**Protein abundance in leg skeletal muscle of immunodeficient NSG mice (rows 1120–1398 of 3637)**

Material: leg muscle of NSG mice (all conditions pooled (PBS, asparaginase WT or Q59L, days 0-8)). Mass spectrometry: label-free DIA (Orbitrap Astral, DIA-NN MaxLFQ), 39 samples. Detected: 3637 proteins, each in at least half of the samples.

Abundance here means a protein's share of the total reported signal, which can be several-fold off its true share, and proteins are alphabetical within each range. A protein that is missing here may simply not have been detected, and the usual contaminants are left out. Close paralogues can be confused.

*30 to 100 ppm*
Aarsd1 – Alanyl-tRNA editing protein Aarsd1
Abra – Actin-binding Rho-activating protein
Acadsb – Short/branched chain specific acyl-CoA dehydrogenase, mitochondrial
Acox1 – Peroxisomal acyl-coenzyme A oxidase 1
Adh5 – Alcohol dehydrogenase class-3
Ado – 2-aminoethanethiol dioxygenase
Adprh – ADP-ribosylhydrolase ARH1
Afg2b – ATPase family gene 2 protein homolog B
Afg3l2 – Mitochondrial inner membrane m-AAA protease component AFG3L2
Afm – Afamin
Ago2 – Protein argonaute-2
Ahsa1 – Activator of 90 kDa heat shock protein ATPase homolog 1
Aifm2 – Ferroptosis suppressor protein 1
Ak3 – GTP:AMP phosphotransferase AK3, mitochondrial
Ak5 – Adenylate kinase isoenzyme 5
Akr1e2 – 1,5-anhydro-D-fructose reductase
Aldh1a7 – Aldehyde dehydrogenase, cytosolic 1
Aldh7a1 – Alpha-aminoadipic semialdehyde dehydrogenase
Aldob – Fructose-bisphosphate aldolase B
Ambp – Protein AMBP
Amd2/Amd1 – S-adenosylmethionine decarboxylase proenzyme 2
Ank3 – Ankyrin-3
Ankrd2 – Ankyrin repeat domain-containing protein 2
Ap2a1 – AP-2 complex subunit alpha-1
Apip – Methylthioribulose-1-phosphate dehydratase
Apoa2 – Apolipoprotein A-II
Arpc1a – Actin-related protein 2/3 complex subunit 1A
Arpc5 – Actin-related protein 2/3 complex subunit 5
Atl2 – Atlastin-2
Atp6v1a – V-type proton ATPase catalytic subunit A
Atp6v1b2 – V-type proton ATPase subunit B, brain isoform
Atp6v1f – V-type proton ATPase subunit F
Basp1 – Brain acid soluble protein 1
Bcam – Basal cell adhesion molecule
Btf3 – Transcription factor BTF3
C7 – Complement component C7
Cab39 – Calcium-binding protein 39
Caprin1 – Caprin-1
Carhsp1 – Calcium-regulated heat stable protein 1
Cars1 – Cysteine--tRNA ligase, cytoplasmic
Cavin3 – Caveolae-associated protein 3
Cbr4 – 3-oxoacyl-[acyl-carrier-protein] reductase
Cct8 – T-complex protein 1 subunit theta
Cdnf – Cerebral dopamine neurotrophic factor
CEFIP – Cardiac-enriched FHL2-interacting protein
Ces1b – Carboxylic ester hydrolase
Cfb – Complement factor B
Cfh – Complement factor H
Chmp2b – Charged multivesicular body protein 2b
Clic1 – Chloride intracellular channel protein 1
Col3a1 – Collagen alpha-1(III) chain
Col4a2 – Collagen alpha-2(IV) chain
Col6a5 – Collagen alpha-5(VI) chain
Cops2 – COP9 signalosome complex subunit 2
Cops8 – COP9 signalosome complex subunit 8
Coq10a – Coenzyme Q-binding protein COQ10 homolog B, mitochondrial
Coq7 – NADPH-dependent 3-demethoxyubiquinone 3-hydroxylase, mitochondrial
Coro6 – Coronin-6
Cox7a2l – Cytochrome c oxidase subunit 7A2-like, mitochondrial
Cpa3 – Mast cell carboxypeptidase A
Cpne1 – Copine-1
Cpox – Oxygen-dependent coproporphyrinogen-III oxidase, mitochondrial
Creg1 – Protein CREG1
Cryl1 – Lambda-crystallin homolog
Ctbp1 – C-terminal-binding protein 1
Ctnnal1 – Alpha-catulin
Ctsz – Cathepsin Z
Cul5 – Cullin-5
Cutc – Copper homeostasis protein cutC homolog
D2hgdh – D-2-hydroxyglutarate dehydrogenase, mitochondrial
Ddah2 – Putative hydrolase DDAH2
Ddost – Dolichyl-diphosphooligosaccharide--protein glycosyltransferase 48 kDa subunit
Ddx17 – Probable ATP-dependent RNA helicase DDX17
Ddx3x – ATP-dependent RNA helicase DDX3X
Ddx5 – Probable ATP-dependent RNA helicase DDX5
Ddx6 – Probable ATP-dependent RNA helicase DDX6
Dguok – Deoxyguanosine kinase, mitochondrial
Dhrs11 – Dehydrogenase/reductase SDR family member 11
Dnajb11 – DnaJ homolog subfamily B member 11
Dnajb5 – DnaJ homolog subfamily B member 5
Dnm1l – Dynamin-1-like protein
Dnm2 – Dynamin-2
Dpp7 – Dipeptidyl peptidase 2
Dpysl3 – Dihydropyrimidinase-related protein 3
Dtd1 – D-aminoacyl-tRNA deacylase 1
Dusp3 – Dual specificity protein phosphatase 3
Ecsit – Evolutionarily conserved signaling intermediate in Toll pathway, mitochondrial
Efhd2 – EF-hand domain-containing protein D2
Ehbp1l1 – EH domain-binding protein 1-like protein 1
Ehd4 – EH domain-containing protein 4
Eif3a – Eukaryotic translation initiation factor 3 subunit A
Eif3f – Eukaryotic translation initiation factor 3 subunit F
Eif3g – Eukaryotic translation initiation factor 3 subunit G
Eif3l – Eukaryotic translation initiation factor 3 subunit L
Eif4g1 – Eukaryotic translation initiation factor 4 gamma 1
Eif6 – Eukaryotic translation initiation factor 6
Enoph1 – Enolase-phosphatase E1
Epb41l2 – Band 4.1-like protein 2
Epdr1 – Mammalian ependymin-related protein 1
Fahd2a – Oxaloacetate tautomerase Fahd2a, mitochondrial
Fbl – rRNA 2'-O-methyltransferase fibrillarin
Fbln5 – Fibulin-5
Fkbp2 – Peptidyl-prolyl cis-trans isomerase FKBP2
Fkbp4 – Peptidyl-prolyl cis-trans isomerase FKBP4
Flnb – Filamin-B
Fubp1 – Far upstream element-binding protein 1
Fundc2 – FUN14 domain-containing protein 2
G3bp1 – Ras GTPase-activating protein-binding protein 1
G6pdx – Glucose-6-phosphate 1-dehydrogenase X
Ganab – Neutral alpha-glucosidase AB
Ganc – Neutral alpha-glucosidase C
Get3 – ATPase GET3
Gfm1 – Elongation factor G, mitochondrial
Ggct – Gamma-glutamylcyclotransferase
Gmfb – Glia maturation factor beta
Gmppb – Mannose-1-phosphate guanylyltransferase catalytic subunit beta
Gpcpd1 – Glycerophosphocholine phosphodiesterase GPCPD1
Gps1 – COP9 signalosome complex subunit 1
Gpt2 – Alanine aminotransferase 2
H3-5/H3c1/H3c2/… – Histone H3.3C
H6pd – GDH/6PGL endoplasmic bifunctional protein
Hdlbp – Vigilin
Hint2 – Adenosine 5'-monophosphoramidase HINT2
Hnrnpab – Heterogeneous nuclear ribonucleoprotein A/B
Hnrnpf – Heterogeneous nuclear ribonucleoprotein F
Hook3 – Protein Hook homolog 3
Hsp90aa1 – Heat shock protein HSP 90-alpha
Hsph1 – Heat shock protein 105 kDa
Htatsf1 – 17S U2 SnRNP complex component HTATSF1
Htra2 – Serine protease HTRA2, mitochondrial
Iars1 – Isoleucine--tRNA ligase, cytoplasmic
Ide – Insulin-degrading enzyme
Igfn1 – Immunoglobulin-like and fibronectin type III domain-containing protein 1
Impdh2 – Inosine-5'-monophosphate dehydrogenase 2
Isoc1 – Isochorismatase domain-containing protein 1
Isoc2a – Isochorismatase domain-containing protein 2A
Itih1 – Inter-alpha-trypsin inhibitor heavy chain H1
Itih3 – Inter-alpha-trypsin inhibitor heavy chain H3
Itih4 – Inter alpha-trypsin inhibitor, heavy chain 4
Ktn1 – Kinectin
Kyat3 – Kynurenine--oxoglutarate transaminase 3
L2hgdh – L-2-hydroxyglutarate dehydrogenase, mitochondrial
Lactb – Serine beta-lactamase-like protein LACTB, mitochondrial
Lamb1 – Laminin subunit beta-1
Lamb2 – Laminin subunit beta-2
Lamp1 – Lysosome-associated membrane glycoprotein 1
Lcmt1 – Leucine carboxyl methyltransferase 1
Lmo7 – LIM domain only 7
Lmod3 – Leiomodin-3
Lrpprc – Leucine-rich PPR motif-containing protein, mitochondrial
Macroh2a1 – Core histone macro-H2A.1
Map1a – Microtubule-associated protein 1A
Map2k4 – Dual specificity mitogen-activated protein kinase kinase 4
Mapk1 – Mitogen-activated protein kinase 1
Mapre1 – Microtubule-associated protein RP/EB family member 1
Mocs3 – Adenylyltransferase and sulfurtransferase MOCS3
Mthfd1 – C-1-tetrahydrofolate synthase, cytoplasmic
Mtm1 – Myotubularin
Mtnd4 – NADH-ubiquinone oxidoreductase chain 4
Mycbp – c-Myc-binding protein
Myh11 – Myosin-11
Myh9 – Myosin-9
Myo18a – Unconventional myosin-XVIIIa
Naxd – ATP-dependent (S)-NAD(P)H-hydrate dehydratase
Nek9 – Serine/threonine-protein kinase Nek9
Nono – Non-POU domain-containing octamer-binding protein
Nptn – Neuroplastin
Nqo1 – NAD(P)H dehydrogenase [quinone] 1
Nsf – Vesicle-fusing ATPase
Nt5c – 5'(3')-deoxyribonucleotidase, cytosolic type
Nt5dc3 – 5'-nucleotidase domain-containing protein 3
Nudt3 – Diphosphoinositol polyphosphate phosphohydrolase 1
Odad1 – Outer dynein arm-docking complex subunit 1
Pabpc1 – Polyadenylate-binding protein 1
Pabpn1 – Polyadenylate-binding protein 2
Pcyt2 – Ethanolamine-phosphate cytidylyltransferase
Pdap1 – 28 kDa heat- and acid-stable phosphoprotein
Pde12 – 2',5'-phosphodiesterase 12
Pdxk – Pyridoxal kinase
Pfkfb2 – 6-phosphofructo-2-kinase/fructose-2,6-bisphosphatase 2
Pin1 – Peptidyl-prolyl cis-trans isomerase NIMA-interacting 1
Plaa – Phospholipase A-2-activating protein
Plcd4 – 1-phosphatidylinositol 4,5-bisphosphate phosphodiesterase delta-4
Plg – Plasminogen
Ppm1a – Protein phosphatase 1A
Ppme1 – Protein phosphatase methylesterase 1
Ppp6r3 – Serine/threonine-protein phosphatase 6 regulatory subunit 3
Prkar1a – cAMP-dependent protein kinase type I-alpha regulatory subunit
Prpf19 – Pre-mRNA-processing factor 19
Prx – Periaxin
Psmc6 – 26S proteasome regulatory subunit 10B
Psmd1 – 26S proteasome non-ATPase regulatory subunit 1
Psmd4 – 26S proteasome non-ATPase regulatory subunit 4
Psme1 – Proteasome activator complex subunit 1
Psme4 – Proteasome activator complex subunit 4
Ptgr2 – Prostaglandin reductase 2
Ptpn11 – Tyrosine-protein phosphatase non-receptor type 11
Pygb – Glycogen phosphorylase, brain form
Q91V76 – Ester hydrolase C11orf54 homolog
QNG1 – Queuosine 5'-phosphate N-glycosylase/hydrolase
Rab2a – Ras-related protein Rab-2A
Rab33b – Ras-related protein Rab-33B
Rab5b – Ras-related protein Rab-5B
Rab7a – Ras-related protein Rab-7a
Ranbp1 – Ran-specific GTPase-activating protein
Rmdn1 – Regulator of microtubule dynamics protein 1
Rnf114 – E3 ubiquitin-protein ligase RNF114
Rpl18a – Large ribosomal subunit protein eL20
Rpl24 – Large ribosomal subunit protein eL24
Rpl28 – Large ribosomal subunit protein eL28
Rpl8 – Large ribosomal subunit protein uL2
Rpn1 – Dolichyl-diphosphooligosaccharide--protein glycosyltransferase subunit 1
Rpn2 – Dolichyl-diphosphooligosaccharide--protein glycosyltransferase subunit 2
Rps11 – Small ribosomal subunit protein uS17
Rtcb – RNA-splicing ligase RtcB homolog
Ruvbl1 – RuvB-like 1
S100a16 – Protein S100-A16
Sdhc – Succinate dehydrogenase cytochrome b560 subunit, mitochondrial
Sec13 – Protein SEC13 homolog
Sec22b – Vesicle-trafficking protein SEC22b
Septin7 – Septin-7
Septin8 – Septin-8
Serpina1d – Alpha-1-antitrypsin 1-4
Serpinb1a – Leukocyte elastase inhibitor A
Serpine2 – Glia-derived nexin
Serpinf1 – Pigment epithelium-derived factor
Serping1 – Plasma protease C1 inhibitor
Sgca – Alpha-sarcoglycan
Sgcb – Beta-sarcoglycan
Shmt1 – Serine hydroxymethyltransferase, cytosolic
Skt – Sickle tail protein
Slc12a2 – Solute carrier family 12 member 2
Slc16a3 – Monocarboxylate transporter 4
Slc25a22 – Mitochondrial glutamate carrier 1
Slc27a1 – Long-chain fatty acid transport protein 1
Smox – Spermine oxidase
Smpd2 – Sphingomyelin phosphodiesterase 2
Smtn – Smoothelin
Snx2 – Sorting nexin-2
Sorbs1 – Sorbin and SH3 domain-containing protein 1
Spag9 – C-Jun-amino-terminal kinase-interacting protein 4
Sptb – Spectrin beta chain, erythrocytic
Sqstm1 – Sequestosome-1
Srsf3 – Serine/arginine-rich splicing factor 3
Srsf6 – Serine/arginine-rich splicing factor 6
Srsf7 – Serine/arginine-rich splicing factor 7
Stim1 – Stromal interaction molecule 1
Suox – Sulfite oxidase, mitochondrial
Svil – Supervillin
Tacc2 – Transforming acidic coiled-coil-containing protein 2
Tars1 – Threonine--tRNA ligase 1, cytoplasmic
Tecr – Very-long-chain enoyl-CoA reductase
Tha1 – L-threonine aldolase
Thtpa – Thiamine-triphosphatase
Tln2 – Talin-2
Tmem11 – Transmembrane protein 11, mitochondrial
Tmem126a – Transmembrane protein 126A
Tmx2 – Thioredoxin-related transmembrane protein 2
Tnks1bp1 – 182 kDa tankyrase-1-binding protein
Tom1l2 – TOM1-like protein 2
Trap1 – Heat shock protein 75 kDa, mitochondrial
Trdn – Triadin
Trip10 – Cdc42-interacting protein 4
Ttll12 – Tubulin--tyrosine ligase-like protein 12
Tubb5 – Tubulin beta-5 chain
Twf2 – Twinfilin-2
Txn2 – Thioredoxin, mitochondrial
Ubap2l – Ubiquitin-associated protein 2-like
Ube2r2 – Ubiquitin-conjugating enzyme E2 R2
Ubqln2 – Ubiquilin-2
Upf1 – Regulator of nonsense transcripts 1
Urod – Uroporphyrinogen decarboxylase
Vcan – Versican core protein
Vps26b – Vacuolar protein sorting-associated protein 26B
Vps4b – Vacuolar protein sorting-associated protein 4B
Vwa5a – von Willebrand factor A domain-containing protein 5A
Vwa8 – von Willebrand factor A domain-containing protein 8
Wars1 – Tryptophan--tRNA ligase, cytoplasmic
Xpnpep1 – Xaa-Pro aminopeptidase 1